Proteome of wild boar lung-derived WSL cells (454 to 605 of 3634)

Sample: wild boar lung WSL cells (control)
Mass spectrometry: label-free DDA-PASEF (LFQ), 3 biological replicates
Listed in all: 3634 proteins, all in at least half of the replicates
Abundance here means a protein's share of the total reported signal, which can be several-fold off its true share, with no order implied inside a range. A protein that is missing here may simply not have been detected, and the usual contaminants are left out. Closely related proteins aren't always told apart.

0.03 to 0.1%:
id,name
CTSB,Cathepsin B
DCTN1,Dynactin subunit 1
EIF2S1,Eukaryotic translation initiation factor 2 subunit 1
ENPP6,Glycerophosphocholine cholinephosphodiesterase ENPP6
ENSSSCP00000001580,ENSSSCG00000026951 proteasome 20S subunit beta 8 - VGNC Symbol VGNC:91910
ENSSSCP00000001659,ENSSSCG00000031593 nudix hydrolase 3 - NCBI gene (formerly Entrezgene) 100737442
ENSSSCP00000001699,ENSSSCG00000001564 serine and arginine rich splicing factor 3 - VGNC Symbol VGNC:93475
ENSSSCP00000002132,ENSSSCG00000001950 proteasome 20S subunit alpha 6 - NCBI gene (formerly Entrezgene) 100156790
ENSSSCP00000002938,ENSSSCG00000002723 alanyl-tRNA synthetase 1 - VGNC Symbol VGNC:96890
ENSSSCP00000003976,ENSSSCG00000003672 cyclase associated actin cytoskeleton regulatory protein 1 - VGNC Symbol VGNC:96936
ENSSSCP00000004008,ENSSSCG00000003701 small nuclear ribonucleoprotein D1 polypeptide - VGNC Symbol VGNC:98617
ENSSSCP00000006046,ENSSSCG00000005643 of 19 Hsap:golgin A6 family member D - HGNC:32204
ENSSSCP00000006545,ENSSSCG00000006135 copine 3 - VGNC Symbol VGNC:86951
ENSSSCP00000006786,ENSSSCG00000006366 prefoldin subunit 2 - VGNC Symbol VGNC:91333
ENSSSCP00000006809,ENSSSCG00000006386 COPI coat complex subunit alpha - VGNC Symbol VGNC:86895
ENSSSCP00000007329,ENSSSCG00000006874 palmdelphin - VGNC Symbol VGNC:91162
ENSSSCP00000007652,ENSSSCG00000007187 NSFL1 cofactor - VGNC Symbol VGNC:95704
ENSSSCP00000008146,ENSSSCG00000007625 actin related protein 2/3 complex subunit 1B - VGNC Symbol VGNC:85537
ENSSSCP00000008902,ENSSSCG00000008339 glutamine--fructose-6-phosphate transaminase 1 - VGNC Symbol VGNC:88426
ENSSSCP00000009333,ENSSSCG00000008756 DEAH-box helicase 15 - VGNC Symbol VGNC:87286
ENSSSCP00000009493,ENSSSCG00000008901 phosphoribosylaminoimidazole carboxylase and phosphoribosylaminoimidazolesuccinocarboxamide synthase - VGNC Symbol VGNC:91156
ENSSSCP00000009963,ENSSSCG00000009334 heat shock protein family H (Hsp110) member 1 - NCBI gene (formerly Entrezgene) 100048931
ENSSSCP00000010555,ENSSSCG00000009888 endoplasmic reticulum protein 29 - VGNC Symbol VGNC:87782
ENSSSCP00000010611,ENSSSCG00000009944 coronin 1C - VGNC Symbol VGNC:86914
ENSSSCP00000011182,ENSSSCG00000010495 aldehyde dehydrogenase 18 family member A1 - VGNC Symbol VGNC:85237
ENSSSCP00000011432,ENSSSCG00000010723 acyl-CoA dehydrogenase short/branched chain - VGNC Symbol VGNC:97863
ENSSSCP00000012387,ENSSSCG00000011624 minichromosome maintenance complex component 2 - VGNC Symbol VGNC:90073
ENSSSCP00000012697,ENSSSCG00000011916 ATPase H+ transporting V1 subunit A - VGNC Symbol VGNC:85669
ENSSSCP00000013743,ENSSSCG00000012926 pyruvate carboxylase - VGNC Symbol VGNC:100318
ENSSSCP00000013872,ENSSSCG00000013045 OTU deubiquitinase ubiquitin aldehyde binding 1 - VGNC Symbol VGNC:91097
ENSSSCP00000014234,ENSSSCG00000013392 COPI coat complex subunit beta 1 - VGNC Symbol VGNC:99622
ENSSSCP00000014443,ENSSSCG00000013592 ELAV like RNA binding protein 1 - VGNC Symbol VGNC:87638
ENSSSCP00000014929,ENSSSCG00000014040 lectin mannose binding 2 - VGNC Symbol VGNC:89750
ENSSSCP00000017147,ENSSSCG00000016185 actin related protein 2/3 complex subunit 2 - VGNC Symbol VGNC:96420
ENSSSCP00000017178,ENSSSCG00000016216 tubulin alpha 4a - VGNC Symbol VGNC:95557
ENSSSCP00000017815,ENSSSCG00000016817 threonyl-tRNA synthetase 1 - VGNC Symbol VGNC:93738
ENSSSCP00000018226,ENSSSCG00000017203 galactokinase 1 - VGNC Symbol VGNC:88326
ENSSSCP00000018537,ENSSSCG00000017489 proteasome 26S subunit non-ATPase 3 - VGNC Symbol VGNC:91922
ENSSSCP00000020092,ENSSSCG00000000058 small nuclear ribonucleoprotein 13 - NCBI gene (formerly Entrezgene) 100155420
ENSSSCP00000020252,ENSSSCG00000030421 GDP dissociation inhibitor 1 - VGNC Symbol VGNC:88405
ENSSSCP00000020345,ENSSSCG00000022864 eukaryotic translation initiation factor 6 - VGNC Symbol VGNC:97974
ENSSSCP00000020364,ENSSSCG00000008180 eukaryotic translation initiation factor 5B - VGNC Symbol VGNC:87634
ENSSSCP00000022104,ENSSSCG00000023660 poly(ADP-ribose) polymerase 1 - VGNC Symbol VGNC:96677
ENSSSCP00000022621,ENSSSCG00000010299 annexin A7 - VGNC Symbol VGNC:85372
ENSSSCP00000022897,ENSSSCG00000028197 phosphofructokinase liver type - VGNC Symbol VGNC:91337
ENSSSCP00000023928,ENSSSCG00000030150 UDP-glucose 6-dehydrogenase - VGNC Symbol VGNC:94686
ENSSSCP00000023959,ENSSSCG00000028638 UTP4 small subunit processome component - VGNC Symbol VGNC:94787
ENSSSCP00000025052,ENSSSCG00000028978 carbamoyl-phosphate synthetase 2 aspartate transcarbamylase and dihydroorotase - VGNC Symbol VGNC:97042
ENSSSCP00000025683,ENSSSCG00000029066 isopentenyl-diphosphate delta isomerase 1 - HGNC:5387
ENSSSCP00000026013,ENSSSCG00000001679 exportin 5 - VGNC Symbol VGNC:95005
ENSSSCP00000026125,ENSSSCG00000035570 descr. not available
ENSSSCP00000026354,ENSSSCG00000023122 KH RNA binding domain containing signal transduction associated 1 - VGNC Symbol VGNC:89422
ENSSSCP00000026357,ENSSSCG00000021067 biliverdin reductase B - VGNC Symbol VGNC:85834
ENSSSCP00000027111,ENSSSCG00000022048 receptor accessory protein 5 - VGNC Symbol VGNC:92201
ENSSSCP00000028051,ENSSSCG00000027407 myosin heavy chain 14 - VGNC Symbol VGNC:90511
ENSSSCP00000030926,ENSSSCG00000029857 of 2 Hsap:eukaryotic translation initiation factor 2 subunit gamma - HGNC:3267
ENSSSCP00000032320,ENSSSCG00000040273 descr. not available
ENSSSCP00000032578,ENSSSCG00000016581 calumenin - VGNC Symbol VGNC:86151
ENSSSCP00000033008,ENSSSCG00000037606 proteasome 20S subunit beta 3 - VGNC Symbol VGNC:91906
ENSSSCP00000033365,ENSSSCG00000011471 filamin B - VGNC Symbol VGNC:88156
ENSSSCP00000033660,ENSSSCG00000033010 AHNAK nucleoprotein - VGNC Symbol VGNC:96790
ENSSSCP00000034101,ENSSSCG00000024260 ribosomal protein L11 - VGNC Symbol VGNC:98603
ENSSSCP00000034927,ENSSSCG00000022177 DIS3 like 3-5 exoribonuclease 2 - VGNC Symbol VGNC:96183
ENSSSCP00000035428,ENSSSCG00000037920 tripartite motif containing 28 - VGNC Symbol VGNC:94403
ENSSSCP00000035575,ENSSSCG00000040184 LIM domain 7 - VGNC Symbol VGNC:89767
ENSSSCP00000035805,ENSSSCG00000034521 nudix hydrolase 21 - VGNC Symbol VGNC:98523
ENSSSCP00000036626,ENSSSCG00000017273 proteasome 26S subunit non-ATPase 12 - VGNC Symbol VGNC:91920
ENSSSCP00000036770,ENSSSCG00000009412 lymphocyte cytosolic protein 1 - VGNC Symbol VGNC:89663
ENSSSCP00000037189,ENSSSCG00000000633 Y-box binding protein 3 - VGNC Symbol VGNC:95021
ENSSSCP00000037241,ENSSSCG00000030295 nuclear transport factor 2 - VGNC Symbol VGNC:98524
ENSSSCP00000037356,ENSSSCG00000034723 pyrroline-5-carboxylate reductase 1 - VGNC Symbol VGNC:92018
ENSSSCP00000037760,ENSSSCG00000009192 PDZ and LIM domain 5 - VGNC Symbol VGNC:91284
ENSSSCP00000038441,ENSSSCG00000032763 pyrroline-5-carboxylate reductase 3 - VGNC Symbol VGNC:98230
ENSSSCP00000038615,ENSSSCG00000014307 H2A histone family member Y - NCBI gene (formerly Entrezgene) 100512769
ENSSSCP00000038722,ENSSSCG00000020964 SEC22 homolog B vesicle trafficking protein - HGNC:10700
ENSSSCP00000040673,ENSSSCG00000037549 glutamate-cysteine ligase modifier subunit - VGNC Symbol VGNC:88387
ENSSSCP00000041158,ENSSSCG00000003771 far upstream element binding protein 1 - VGNC Symbol VGNC:96781
ENSSSCP00000041285,ENSSSCG00000031117 dihydrofolate reductase - NCBI gene (formerly Entrezgene) 100525912
ENSSSCP00000041602,ENSSSCG00000010002 splicing factor 3a subunit 1 - VGNC Symbol VGNC:92769
ENSSSCP00000042411,ENSSSCG00000039894 descr. not available
ENSSSCP00000042718,ENSSSCG00000034815 U2 small nuclear RNA auxiliary factor 2 - VGNC Symbol VGNC:94623
ENSSSCP00000043061,ENSSSCG00000003505 dolichyl-diphosphooligosaccharide--protein glycosyltransferase non-catalytic subunit - VGNC Symbol VGNC:87211
ENSSSCP00000043342,ENSSSCG00000032067 of 1 Hsap:adenylate kinase 2 - HGNC:362
ENSSSCP00000043380,ENSSSCG00000004049 acetyl-CoA acetyltransferase 2 - VGNC Symbol VGNC:85005
ENSSSCP00000043392,ENSSSCG00000004854 tight junction protein 1 - VGNC Symbol VGNC:94005
ENSSSCP00000044214,ENSSSCG00000010214 cyclin dependent kinase 1 - NCBI gene (formerly Entrezgene) 100155762
ENSSSCP00000044906,ENSSSCG00000009821 actin related protein 2/3 complex subunit 3 - VGNC Symbol VGNC:85538
ENSSSCP00000045067,ENSSSCG00000040989 G protein-coupled receptor class C group 5 member C - VGNC Symbol VGNC:98998
ENSSSCP00000045685,ENSSSCG00000007275 RALY heteroous nuclear ribonucleoprotein - VGNC Symbol VGNC:95709
ENSSSCP00000046039,ENSSSCG00000038507 ribosomal protein S29 - NCBI gene (formerly Entrezgene) 414391
ENSSSCP00000046596,ENSSSCG00000033148 mitochondrial ribosomal protein L12 - VGNC Symbol VGNC:99016
ENSSSCP00000046691,ENSSSCG00000039647 eukaryotic translation initiation factor 3 subunit F - VGNC Symbol VGNC:87618
ENSSSCP00000047121,ENSSSCG00000021560 ubiquitin conjugating enzyme E2 I - NCBI gene (formerly Entrezgene) 100533196
ENSSSCP00000047990,ENSSSCG00000004537 thioredoxin like 1 - VGNC Symbol VGNC:94611
ENSSSCP00000048224,ENSSSCG00000034927 of 2 Hsap:eukaryotic translation initiation factor 3 subunit C - HGNC:3279
ENSSSCP00000049513,ENSSSCG00000024655 prohibitin 2 - VGNC Symbol VGNC:91369
ENSSSCP00000049773,ENSSSCG00000039094 plectin - VGNC Symbol VGNC:91530
ENSSSCP00000050032,ENSSSCG00000030653 glucosidase II alpha subunit - VGNC Symbol VGNC:88344
ENSSSCP00000051211,ENSSSCG00000038008 RNA binding motif protein 14 - VGNC Symbol VGNC:92147
ENSSSCP00000051343,ENSSSCG00000009978 adaptor related protein complex 1 subunit beta 1 - VGNC Symbol VGNC:85377
ENSSSCP00000052524,ENSSSCG00000017566 acyl-CoA synthetase family member 2 - VGNC Symbol VGNC:85031
ENSSSCP00000052969,ENSSSCG00000018041 aldehyde dehydrogenase 3 family member A2 - VGNC Symbol VGNC:85239
ENSSSCP00000053038,ENSSSCG00000008239 capping actin protein gelsolin like - VGNC Symbol VGNC:86169
ENSSSCP00000053046,ENSSSCG00000006176 elongin C - VGNC Symbol VGNC:98791
ENSSSCP00000053345,ENSSSCG00000002445 thyroid hormone receptor interactor 11 - VGNC Symbol VGNC:94437
ENSSSCP00000053375,ENSSSCG00000011501 succinate-CoA ligase GDP-forming subunit beta - VGNC Symbol VGNC:93604
ENSSSCP00000053421,ENSSSCG00000007309 RNA binding motif protein 39 - VGNC Symbol VGNC:95711
ENSSSCP00000053789,ENSSSCG00000024413 protein phosphatase 2 scaffold subunit Aalpha - VGNC Symbol VGNC:91746
ENSSSCP00000054202,ENSSSCG00000040786 spectrin beta non-erythrocytic 1 - VGNC Symbol VGNC:93436
ENSSSCP00000054681,ENSSSCG00000035376 vesicle associated membrane protein 3 - VGNC Symbol VGNC:98677
ENSSSCP00000055208,ENSSSCG00000026034 nucleoporin 153 - VGNC Symbol VGNC:90973
ENSSSCP00000055297,ENSSSCG00000001531 small nuclear ribonucleoprotein polypeptide C - VGNC Symbol VGNC:93295
ENSSSCP00000055743,ENSSSCG00000006261 transcription elongation factor A1 - VGNC Symbol VGNC:93811
ENSSSCP00000055785,ENSSSCG00000032768 EBP cholestenol delta-isomerase - NCBI gene (formerly Entrezgene) 100312968
ENSSSCP00000057773,ENSSSCG00000015892 proteasome 26S subunit non-ATPase 14 - VGNC Symbol VGNC:95823
ENSSSCP00000057921,ENSSSCG00000032467 RAB5C member RAS onco family - VGNC Symbol VGNC:99031
ENSSSCP00000058152,ENSSSCG00000027257 proteasome 20S subunit beta 1 - VGNC Symbol VGNC:91903
ENSSSCP00000058242,ENSSSCG00000008515 mediator of cell motility 1 - VGNC Symbol VGNC:90139
ENSSSCP00000058322,ENSSSCG00000028423 RB binding protein 4 chromatin remodeling factor - VGNC Symbol VGNC:98598
ENSSSCP00000058813,ENSSSCG00000033500 small nuclear ribonucleoprotein D2 polypeptide - VGNC Symbol VGNC:98618
ENSSSCP00000058880,ENSSSCG00000030255 eukaryotic translation initiation factor 4 gamma 1 - VGNC Symbol VGNC:87631
ENSSSCP00000059036,ENSSSCG00000007246 transmembrane 9 superfamily member 4 - VGNC Symbol VGNC:96250
ENSSSCP00000059968,ENSSSCG00000013239 proteasome 26S subunit ATPase 3 - VGNC Symbol VGNC:100331
ENSSSCP00000061648,ENSSSCG00000013391 of 1 Hsap:novel protein
ENSSSCP00000063850,ENSSSCG00000038628 S-phase kinase associated protein 1 - VGNC Symbol VGNC:100859
ENSSSCP00000065274,ENSSSCG00000010261 inorganic pyrophosphatase 1 - VGNC Symbol VGNC:96757
ENSSSCP00000066215,ENSSSCG00000035914 proteasome 20S subunit beta 2 - VGNC Symbol VGNC:91905
ENSSSCP00000066731,ENSSSCG00000014339 catenin alpha 1 - VGNC Symbol VGNC:87063
ENSSSCP00000067019,ENSSSCG00000033944 cytochrome b5 type B - VGNC Symbol VGNC:96728
ENSSSCP00000067022,ENSSSCG00000013315 eukaryotic translation initiation factor 3 subunit M - VGNC Symbol VGNC:99644
ENSSSCP00000067406,ENSSSCG00000010292 prolyl 4-hydroxylase subunit alpha 1 - VGNC Symbol VGNC:91132
ENSSSCP00000067737,ENSSSCG00000007362 serine and arginine rich splicing factor 6 - NCBI gene (formerly Entrezgene) 768102
ENSSSCP00000067825,ENSSSCG00000007952 TNF receptor associated protein 1 - VGNC Symbol VGNC:94371
ENSSSCP00000069590,ENSSSCG00000002860 programmed cell death 5 - VGNC Symbol VGNC:98529
ENSSSCP00000070132,ENSSSCG00000005055 galectin 3 - VGNC Symbol VGNC:89694
ENSSSCP00000070653,ENSSSCG00000000379 extended synaptotagmin 1 - VGNC Symbol VGNC:87796
ENSSSCP00000070671,ENSSSCG00000015963 Obg like ATPase 1 - VGNC Symbol VGNC:96188
ENSSSCP00000070684,ENSSSCG00000028092 G protein subunit gamma 2 - VGNC Symbol VGNC:88536
ENSSSCP00000070897,ENSSSCG00000004691 eukaryotic translation initiation factor 3 subunit J - VGNC Symbol VGNC:87621
ENSSSCP00000071127,ENSSSCG00000006887 calponin 3 - VGNC Symbol VGNC:86826
ENSSSCP00000071143,ENSSSCG00000040678 thymidylate synthetase - VGNC Symbol VGNC:94616
ENSSSCP00000071730,ENSSSCG00000006824 G protein subunit alpha i3 - VGNC Symbol VGNC:88523
ENSSSCP00000072125,ENSSSCG00000025881 pyruvate dehydrogenase E1 subunit beta - VGNC Symbol VGNC:91269
ENSSSCP00000073025,ENSSSCG00000030632 ubiquitin conjugating enzyme E2 V1 - VGNC Symbol VGNC:98393
ENSSSCP00000073262,ENSSSCG00000012784 signal sequence receptor subunit 4 - VGNC Symbol VGNC:93493
ENSSSCP00000073271,ENSSSCG00000007845 ubiquinol-cytochrome c reductase core protein 2 - VGNC Symbol VGNC:94729
ENSSSCP00000074113,ENSSSCG00000000908 ubiquitin conjugating enzyme E2 N like (gene/pseudogene) - HGNC:31710
FH,"Fumarate hydratase, mitochondrial"
IGFBP2,Insulin-like growth factor-binding protein 2
LAP3,Cytosol aminopeptidase
RPL36A,Large ribosomal subunit protein eL42
SDHA,"Succinate dehydrogenase [ubiquinone] flavoprotein subunit, mitochondrial"